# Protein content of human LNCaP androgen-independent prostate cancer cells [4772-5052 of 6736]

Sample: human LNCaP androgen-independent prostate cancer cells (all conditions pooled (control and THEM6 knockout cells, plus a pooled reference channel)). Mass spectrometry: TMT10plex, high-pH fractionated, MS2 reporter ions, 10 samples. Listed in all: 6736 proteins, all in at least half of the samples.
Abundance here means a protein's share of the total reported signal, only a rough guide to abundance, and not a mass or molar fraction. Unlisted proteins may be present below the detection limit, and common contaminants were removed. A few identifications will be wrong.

Rank,Gene name,Accession,Name,Amount (ppm)
4772,DLG3,Q92796,Disks large homolog 3,11
4773,ACP6,Q9NPH0,Lysophosphatidic acid phosphatase type 6,11
4774,TM7SF2,O76062,Delta(14)-sterol reductase TM7SF2,11
4775,PLEKHF1,Q96S99,Pleckstrin homology domain-containing family F member 1,11
4776,SPATS2,Q86XZ4,Spermatogenesis-associated serine-rich protein 2,11
4777,INTS11,Q5TA45,Integrator complex subunit 11,11
4778,FBLL1,A6NHQ2,RNA 2'-O-methyltransferase FBLL1,11
4779,RCL1,Q9Y2P8,RNA 3'-terminal phosphate cyclase-like protein,11
4780,TAMM41,Q96BW9,"Phosphatidate cytidylyltransferase, mitochondrial",11
4781,PAGR1,Q9BTK6,PAXIP1-associated glutamate-rich protein 1,11
4782,CIB1,Q99828,Calcium and integrin-binding protein 1,11
4783,C1orf122,Q6ZSJ8,Uncharacterized protein C1orf122,11
4784,SDCBP,O00560,Syntenin-1,11
4785,UBN2,Q6ZU65,Ubinuclein-2,11
4786,BAX,Q07812,Apoptosis regulator BAX,11
4787,BET1L,Q9NYM9,BET1-like protein,11
4788,LDLRAP1,Q5SW96,Low density lipoprotein receptor adapter protein 1,11
4789,TRIM3,O75382,Tripartite motif-containing protein 3,11
4790,NPEPL1,Q8NDH3,Probable aminopeptidase NPEPL1,11
4791,RAP1GAP,P47736,Rap1 GTPase-activating protein 1,11
4792,DIS3L2,Q8IYB7,DIS3-like exonuclease 2,11
4793,SGSM3,Q96HU1,Small G protein signaling modulator 3,11
4794,YIPF4,Q9BSR8,Protein YIPF4,11
4795,MARCHF5,Q9NX47,E3 ubiquitin-protein ligase MARCHF5,11
4796,MAU2,Q9Y6X3,MAU2 chromatid cohesion factor homolog,11
4797,MAFK/MAFG,O60675,Transcription factor MafK,11
4798,KDM2B,Q8NHM5,Lysine-specific demethylase 2B,11
4799,CEBPB,P17676,CCAAT/enhancer-binding protein beta,11
4800,GID8,Q9NWU2,Glucose-induced degradation protein 8 homolog,11
4801,IP6K1,Q92551,Inositol hexakisphosphate kinase 1,11
4802,ZCCHC7,Q8N3Z6,Zinc finger CCHC domain-containing protein 7,11
4803,POLR2J/POLR2J3,P52435,DNA-directed RNA polymerase II subunit RPB11-a,11
4804,SBF1,O95248,Myotubularin-related protein 5,11
4805,DNLZ,Q5SXM8,DNL-type zinc finger protein,11
4806,GGA3,Q9NZ52,ADP-ribosylation factor-binding protein GGA3,11
4807,ARL6IP6,Q8N6S5,ADP-ribosylation factor-like protein 6-interacting protein 6,11
4808,ACAA1,P09110,"3-ketoacyl-CoA thiolase, peroxisomal",11
4809,S100A13,Q99584,Protein S100-A13,11
4810,PEX2,P28328,Peroxisome biogenesis factor 2,11
4811,MSL1,Q68DK7,Male-specific lethal 1 homolog,11
4812,TUSC2,O75896,Tumor suppressor candidate 2,11
4813,RIOK1,Q9BRS2,Serine/threonine-protein kinase RIO1,11
4814,MTERF3,Q96E29,"Transcription termination factor 3, mitochondrial",11
4815,CD81,P60033,CD81 antigen,11
4816,LMBRD2,Q68DH5,G-protein coupled receptor-associated protein LMBRD2,11
4817,PDZD11,Q5EBL8,PDZ domain-containing protein 11,11
4818,B4GALT1,P15291,"Beta-1,4-galactosyltransferase 1",11
4819,TAF9,Q16594,Transcription initiation factor TFIID subunit 9,11
4820,CEBPA,P49715,CCAAT/enhancer-binding protein alpha,11
4821,TIGAR,Q9NQ88,"Fructose-2,6-bisphosphatase TIGAR",11
4822,MANSC1,Q9H8J5,MANSC domain-containing protein 1,11
4823,SELENOO,Q9BVL4,"Protein adenylyltransferase SelO, mitochondrial",11
4824,AFF1,P51825,AF4/FMR2 family member 1,11
4825,MFSD10,Q14728,Major facilitator superfamily domain-containing protein 10,11
4826,PRCP,P42785,Lysosomal Pro-X carboxypeptidase,11
4827,CYB561,P49447,Transmembrane ascorbate-dependent reductase CYB561,11
4828,FASTKD5,Q7L8L6,"FAST kinase domain-containing protein 5, mitochondrial",11
4829,MLX,Q9UH92,Max-like protein X,11
4830,FAM185A,Q8N0U4,Protein FAM185A,11
4831,CC2D1B,Q5T0F9,Coiled-coil and C2 domain-containing protein 1B,11
4832,PHKA1,P46020,"Phosphorylase b kinase regulatory subunit alpha, skeletal muscle isoform",11
4833,ZNF512B,Q96KM6,Zinc finger protein 512B,11
4834,PLEKHB1,Q9UF11,Pleckstrin homology domain-containing family B member 1,11
4835,CTDSPL2,Q05D32,CTD small phosphatase-like protein 2,11
4836,LPCAT1,Q8NF37,Lysophosphatidylcholine acyltransferase 1,11
4837,TAF10,Q12962,Transcription initiation factor TFIID subunit 10,11
4838,CSNK2A2,P19784,Casein kinase II subunit alpha',11
4839,BTN2A1,Q7KYR7,Butyrophilin subfamily 2 member A1,11
4840,FUCA1,P04066,Tissue alpha-L-fucosidase,11
4841,PEX10,O60683,Peroxisome biogenesis factor 10,11
4842,GSTCD,Q8NEC7,Glutathione S-transferase C-terminal domain-containing protein,11
4843,MINDY3,Q9H8M7,Ubiquitin carboxyl-terminal hydrolase MINDY-3,11
4844,SRD5A3,Q9H8P0,Polyprenal reductase,11
4845,SYNE3,Q6ZMZ3,Nesprin-3,11
4846,CDKN1B,P46527,Cyclin-dependent kinase inhibitor 1B,11
4847,NSMCE2,Q96MF7,E3 SUMO-protein ligase NSE2,10
4848,ALG14,Q96F25,UDP-N-acetylglucosamine transferase subunit ALG14,10
4849,UNC13B,O14795,Protein unc-13 homolog B,10
4850,SAP30,O75446,Histone deacetylase complex subunit SAP30,10
4851,UBR1,Q8IWV7,E3 ubiquitin-protein ligase UBR1,10
4852,STARD3NL,O95772,STARD3 N-terminal-like protein,10
4853,FBXW9,Q5XUX1,F-box/WD repeat-containing protein 9,10
4854,NMU,P48645,Neuromedin-U,10
4855,MBLAC1,A4D2B0,Metallo-beta-lactamase domain-containing protein 1,10
4856,DNAJC30,Q96LL9,"DnaJ homolog subfamily C member 30, mitochondrial",10
4857,KNL1,Q8NG31,Outer kinetochore KNL1 complex subunit KNL1,10
4858,CDC34,P49427,Ubiquitin-conjugating enzyme E2 R1,10
4859,NADSYN1,Q6IA69,Glutamine-dependent NAD(+) synthetase,10
4860,ATXN7L3B,Q96GX2,Ataxin-7-like protein 3B,10
4861,PHKG2,P15735,"Phosphorylase b kinase gamma catalytic chain, liver/testis isoform",10
4862,PLGRKT,Q9HBL7,Plasminogen receptor (KT),10
4863,OMA1,Q96E52,"Metalloendopeptidase OMA1, mitochondrial",10
4864,PPM1K,Q8N3J5,Protein phosphatase Mn(2+)-dependent 1K,10
4865,SLC35F6,Q8N357,Solute carrier family 35 member F6,10
4866,CABIN1,Q9Y6J0,Calcineurin-binding protein cabin-1,10
4867,CAAP1,Q9H8G2,Caspase activity and apoptosis inhibitor 1,10
4868,SIKE1,Q9BRV8,Suppressor of IKBKE 1,10
4869,PGK2,P07205,Phosphoglycerate kinase 2,10
4870,CCDC88A,Q3V6T2,Girdin,10
4871,PTDSS2,Q9BVG9,Phosphatidylserine synthase 2,10
4872,CROT,Q9UKG9,Peroxisomal carnitine O-octanoyltransferase,10
4873,MTMR2,Q13614,"Phosphatidylinositol-3,5-bisphosphate 3-phosphatase MTMR2",10
4874,NDE1,Q9NXR1,Nuclear distribution protein nudE homolog 1,10
4875,MIS18BP1,Q6P0N0,Mis18-binding protein 1,10
4876,C3orf38,Q5JPI3,Uncharacterized protein C3orf38,10
4877,FAM168A,Q92567,Protein FAM168A,10
4878,CHD2,O14647,Chromodomain-helicase-DNA-binding protein 2,10
4879,DEPTOR,Q8TB45,DEP domain-containing mTOR-interacting protein,10
4880,TSPAN3,O60637,Tetraspanin-3,10
4881,NXF2,Q9GZY0,Nuclear RNA export factor 2,10
4882,CTNNAL1,Q9UBT7,Alpha-catulin,10
4883,RNF5,Q99942,E3 ubiquitin-protein ligase RNF5,10
4884,KIN,O60870,DNA/RNA-binding protein KIN17,10
4885,GOLGA7,Q7Z5G4,Golgin subfamily A member 7,10
4886,BTBD2,Q9BX70,BTB/POZ domain-containing protein 2,10
4887,ANKRD13A,Q8IZ07,Ankyrin repeat domain-containing protein 13A,10
4888,ECD,O95905,Protein ecdysoneless homolog,10
4889,PDSS2,Q86YH6,All trans-polyprenyl-diphosphate synthase PDSS2,10
4890,MACIR,Q96GV9,Macrophage immunometabolism regulator,10
4891,PKNOX1,P55347,Homeobox protein PKNOX1,10
4892,GNPTG,Q9UJJ9,N-acetylglucosamine-1-phosphotransferase subunit gamma,10
4893,SNRPF,P62306,Small nuclear ribonucleoprotein F,10
4894,ZNF384,Q8TF68,Zinc finger protein 384,10
4895,TOR1A,O14656,Torsin-1A,10
4896,GALNT1,Q10472,Polypeptide N-acetylgalactosaminyltransferase 1,10
4897,PCID2,Q5JVF3,PCI domain-containing protein 2,10
4898,L3HYPDH,Q96EM0,Trans-3-hydroxy-L-proline dehydratase,9.9
4899,INCENP,Q9NQS7,Inner centromere protein,9.9
4900,GMIP,Q9P107,GEM-interacting protein,9.9
4901,MZT2A,Q6P582,Mitotic-spindle organizing protein 2A,9.9
4902,RTN4IP1,Q8WWV3,"NAD(P)H oxidoreductase RTN4IP1, mitochondrial",9.9
4903,VMA21,Q3ZAQ7,Vacuolar ATPase assembly integral membrane protein VMA21,9.9
4904,ZNF691,Q5VV52,Zinc finger protein 691,9.9
4905,KATNAL1,Q9BW62,Katanin p60 ATPase-containing subunit A-like 1,9.9
4906,DDX43,Q9NXZ2,Probable ATP-dependent RNA helicase DDX43,9.9
4907,DMAC2,Q9NW81,Distal membrane-arm assembly complex protein 2,9.9
4908,RAB43,Q86YS6,Ras-related protein Rab-43,9.9
4909,SYVN1,Q86TM6,E3 ubiquitin-protein ligase synoviolin,9.9
4910,VMA22,Q96NT0,Vacuolar ATPase assembly protein VMA22,9.9
4911,CHEK2,O96017,Serine/threonine-protein kinase Chk2,9.9
4912,CASP3,P42574,Caspase-3,9.8
4913,DUS2,Q9NX74,tRNA-dihydrouridine(20) synthase [NAD(P)+]-like,9.8
4914,FADD,Q13158,FAS-associated death domain protein,9.8
4915,RBBP8NL,Q8NC74,RBBP8 N-terminal-like protein,9.8
4916,AMDHD2,Q9Y303,N-acetylglucosamine-6-phosphate deacetylase,9.8
4917,APEX2,Q9UBZ4,DNA-(apurinic or apyrimidinic site) endonuclease 2,9.8
4918,CASTOR2,A6NHX0,Cytosolic arginine sensor for mTORC1 subunit 2,9.8
4919,FASTKD1,Q53R41,"FAST kinase domain-containing protein 1, mitochondrial",9.8
4920,ATP8A1,Q9Y2Q0,Phospholipid-transporting ATPase IA,9.8
4921,ZNF316,A6NFI3,Zinc finger protein 316,9.8
4922,PLEKHG3,A1L390,Pleckstrin homology domain-containing family G member 3,9.8
4923,CSNK1G2/CSNK1G3,P78368,Casein kinase I isoform gamma-2,9.8
4924,POLE4,Q9NR33,DNA polymerase epsilon subunit 4,9.8
4925,ZFAND2B,Q8WV99,AN1-type zinc finger protein 2B,9.7
4926,ZNF24,P17028,Zinc finger protein 24,9.7
4927,FRMD8,Q9BZ67,FERM domain-containing protein 8,9.7
4928,SEC11C,Q9BY50,Signal peptidase complex catalytic subunit SEC11C,9.7
4929,NCOA1,Q15788,Nuclear receptor coactivator 1,9.7
4930,ABCC1,P33527,Multidrug resistance-associated protein 1,9.7
4931,RAB5IF,Q9BUV8,GEL complex subunit OPTI,9.7
4932,PIK3R3,Q92569,Phosphatidylinositol 3-kinase regulatory subunit gamma,9.7
4933,POLI,Q9UNA4,DNA polymerase iota,9.7
4934,TRAPPC12,Q8WVT3,Trafficking protein particle complex subunit 12,9.7
4935,TOPAZ1,Q8N9V7,Protein TOPAZ1,9.7
4936,NDUFS5,O43920,NADH dehydrogenase [ubiquinone] iron-sulfur protein 5,9.7
4937,CCDC149,Q6ZUS6,Coiled-coil domain-containing protein 149,9.7
4938,UBL3,O95164,Ubiquitin-like protein 3,9.7
4939,GTF2H1,P32780,General transcription factor IIH subunit 1,9.7
4940,COQ6,Q9Y2Z9,"Ubiquinone biosynthesis monooxygenase COQ6, mitochondrial",9.7
4941,CFAP97,Q9P2B7,Cilia- and flagella-associated protein 97,9.7
4942,C1orf50,Q9BV19,Uncharacterized protein C1orf50,9.7
4943,CNOT6,Q9ULM6,CCR4-NOT transcription complex subunit 6,9.6
4944,DOCK5,Q9H7D0,Dedicator of cytokinesis protein 5,9.6
4945,NEK1,Q96PY6,Serine/threonine-protein kinase Nek1,9.6
4946,PRAF2,O60831,PRA1 family protein 2,9.6
4947,SH3BP1,Q9Y3L3,SH3 domain-binding protein 1,9.6
4948,TMBIM1,Q969X1,Protein lifeguard 3,9.6
4949,APP,P05067,Amyloid-beta precursor protein,9.6
4950,TOR3A,Q9H497,Torsin-3A,9.6
4951,HS2ST1,Q7LGA3,Heparan sulfate 2-O-sulfotransferase 1,9.6
4952,DAAM1,Q9Y4D1,Disheveled-associated activator of morphogenesis 1,9.6
4953,OTUD7B,Q6GQQ9,OTU domain-containing protein 7B,9.6
4954,EIF2AK3,Q9NZJ5,Eukaryotic translation initiation factor 2-alpha kinase 3,9.6
4955,ENDOG,Q14249,"Endonuclease G, mitochondrial",9.6
4956,PIGK,Q92643,GPI-anchor transamidase,9.6
4957,EXOSC3,Q9NQT5,Exosome complex component RRP40,9.6
4958,GEMIN8,Q9NWZ8,Gem-associated protein 8,9.5
4959,SPPL2A,Q8TCT8,Signal peptide peptidase-like 2A,9.5
4960,ATP6V1F,Q16864,V-type proton ATPase subunit F,9.5
4961,MPP7,Q5T2T1,MAGUK p55 subfamily member 7,9.5
4962,HMG20B,Q9P0W2,SWI/SNF-related matrix-associated actin-dependent regulator of chromatin subfamily E member 1-related,9.5
4963,RHBDD2,Q6NTF9,Rhomboid domain-containing protein 2,9.5
4964,LRCH3,Q96II8,DISP complex protein LRCH3,9.5
4965,MAGI1,Q96QZ7,"Membrane-associated guanylate kinase, WW and PDZ domain-containing protein 1",9.5
4966,MANBAL,Q9NQG1,Protein MANBAL,9.5
4967,CPEB4,Q17RY0,Cytoplasmic polyadenylation element-binding protein 4,9.5
4968,SLU7,O95391,Pre-mRNA-splicing factor SLU7,9.5
4969,TXN2,Q99757,"Thioredoxin, mitochondrial",9.4
4970,RPAP1,Q9BWH6,RNA polymerase II-associated protein 1,9.4
4971,SHPK,Q9UHJ6,Sedoheptulokinase,9.4
4972,BBS4,Q96RK4,BBSome complex member BBS4,9.4
4973,FAM32A,Q9Y421,Protein FAM32A,9.4
4974,CALML4,Q96GE6,Calmodulin-like protein 4,9.4
4975,USP40,Q9NVE5,Ubiquitin carboxyl-terminal hydrolase 40,9.4
4976,SNAPIN,O95295,SNARE-associated protein Snapin,9.4
4977,CRTC1,Q6UUV9,CREB-regulated transcription coactivator 1,9.4
4978,TRMT61B,Q9BVS5,"tRNA (adenine(58)-N(1))-methyltransferase, mitochondrial",9.4
4979,SPCS1,Q9Y6A9,Signal peptidase complex subunit 1,9.4
4980,MGMT,P16455,Methylated-DNA--protein-cysteine methyltransferase,9.4
4981,SMPDL3A,Q92484,Cyclic GMP-AMP phosphodiesterase SMPDL3A,9.4
4982,MTFP1,Q9UDX5,Mitochondrial fission process protein 1,9.4
4983,EIF4EBP2,Q13542,Eukaryotic translation initiation factor 4E-binding protein 2,9.4
4984,FHIP2B,Q86V87,FHF complex subunit HOOK-interacting protein 2B,9.3
4985,TRIM4,Q9C037,E3 ubiquitin-protein ligase TRIM4,9.3
4986,POLR2M,P0CAP2,DNA-directed RNA polymerase II subunit GRINL1A,9.3
4987,ELOVL1,Q9BW60,Very long chain fatty acid elongase 1,9.3
4988,RRAS2,P62070,Ras-related protein R-Ras2,9.3
4989,ACTR1B,P42025,Beta-centractin,9.3
4990,LDLR,P01130,Low-density lipoprotein receptor,9.3
4991,ARFGEF2,Q9Y6D5,Brefeldin A-inhibited guanine nucleotide-exchange protein 2,9.3
4992,CREB3L4,Q8TEY5,Cyclic AMP-responsive element-binding protein 3-like protein 4,9.3
4993,DTD2,Q96FN9,D-aminoacyl-tRNA deacylase 2,9.3
4994,EIPR1,Q53HC9,EARP and GARP complex-interacting protein 1,9.3
4995,NEU1,Q99519,Sialidase-1,9.3
4996,GNL3L,Q9NVN8,Guanine nucleotide-binding protein-like 3-like protein,9.3
4997,ABI2,Q9NYB9,Abl interactor 2,9.3
4998,UTP23,Q9BRU9,rRNA-processing protein UTP23 homolog,9.2
4999,DGKZ,Q13574,Diacylglycerol kinase zeta,9.2
5000,BSDC1,Q9NW68,BSD domain-containing protein 1,9.2
5001,AGPAT3,Q9NRZ7,1-acyl-sn-glycerol-3-phosphate acyltransferase gamma,9.2
5002,PPARD,Q03181,Peroxisome proliferator-activated receptor delta,9.2
5003,AGO1,Q9UL18,Protein argonaute-1,9.2
5004,UBLCP1,Q8WVY7,Ubiquitin-like domain-containing CTD phosphatase 1,9.2
5005,CRADD,P78560,Death domain-containing protein CRADD,9.2
5006,ELMOD2,Q8IZ81,ELMO domain-containing protein 2,9.2
5007,TRAPPC11,Q7Z392,Trafficking protein particle complex subunit 11,9.2
5008,CCNY,Q8ND76,Cyclin-Y,9.2
5009,CXXC1,Q9P0U4,CXXC-type zinc finger protein 1,9.2
5010,NDUFB3,O43676,NADH dehydrogenase [ubiquinone] 1 beta subcomplex subunit 3,9.2
5011,ZNFX1,Q9P2E3,NFX1-type zinc finger-containing protein 1,9.2
5012,PCMTD2,Q9NV79,Protein-L-isoaspartate O-methyltransferase domain-containing protein 2,9.1
5013,ARK2N,Q96B23,Protein ARK2N,9.1
5014,FKBP9,O95302,Peptidyl-prolyl cis-trans isomerase FKBP9,9.1
5015,CASP2,P42575,Caspase-2,9.1
5016,ANKMY2,Q8IV38,Ankyrin repeat and MYND domain-containing protein 2,9.1
5017,PPP6R2,O75170,Serine/threonine-protein phosphatase 6 regulatory subunit 2,9.1
5018,DGKE,P52429,Diacylglycerol kinase epsilon,9.1
5019,MAN2C1,Q9NTJ4,Alpha-mannosidase 2C1,9.1
5020,R3HDM4,Q96D70,R3H domain-containing protein 4,9.1
5021,DCAF6,Q58WW2,DDB1- and CUL4-associated factor 6,9.1
5022,HMOX1,P09601,Heme oxygenase 1,9.1
5023,GAMT,Q14353,Guanidinoacetate N-methyltransferase,9.1
5024,UVSSA,Q2YD98,UV-stimulated scaffold protein A,9
5025,PCNT,O95613,Pericentrin,9
5026,DNAJB4,Q9UDY4,DnaJ homolog subfamily B member 4,9
5027,AIG1,Q9NVV5,Androgen-induced gene 1 protein,9
5028,ATP8B1,O43520,Phospholipid-transporting ATPase IC,9
5029,PDLIM2,Q96JY6,PDZ and LIM domain protein 2,9
5030,RYBP,Q8N488,RING1 and YY1-binding protein,9
5031,CIR1,Q86X95,Corepressor interacting with RBPJ 1,9
5032,PRAME,P78395,Melanoma antigen preferentially expressed in tumors,9
5033,PPP6R1,Q9UPN7,Serine/threonine-protein phosphatase 6 regulatory subunit 1,9
5034,FERMT1,Q9BQL6,Fermitin family homolog 1,9
5035,GXYLT1,Q4G148,Glucoside xylosyltransferase 1,8.9
5036,HSCB,Q8IWL3,Iron-sulfur cluster co-chaperone protein HscB,8.9
5037,SNX8,Q9Y5X2,Sorting nexin-8,8.9
5038,SIGIRR,Q6IA17,Single Ig IL-1-related receptor,8.9
5039,TAF2,Q6P1X5,Transcription initiation factor TFIID subunit 2,8.9
5040,POLR3D,P05423,DNA-directed RNA polymerase III subunit RPC4,8.9
5041,TAF1,P21675,Transcription initiation factor TFIID subunit 1,8.9
5042,RASA1,P20936,Ras GTPase-activating protein 1,8.9
5043,CCDC106,Q9BWC9,Coiled-coil domain-containing protein 106,8.9
5044,LAMTOR2,Q9Y2Q5,Ragulator complex protein LAMTOR2,8.9
5045,CMC1,Q7Z7K0,COX assembly mitochondrial protein homolog,8.8
5046,ARHGEF11,O15085,Rho guanine nucleotide exchange factor 11,8.8
5047,SEPHS2,Q99611,"Selenide, water dikinase 2",8.8
5048,CNNM4,Q6P4Q7,Metal transporter CNNM4,8.8
5049,ZC3H3,Q8IXZ2,Zinc finger CCCH domain-containing protein 3,8.8
5050,HDAC3,O15379,Histone deacetylase 3,8.8
5051,EED,O75530,Polycomb protein EED,8.8
5052,SH3D19,Q5HYK7,SH3 domain-containing protein 19,8.8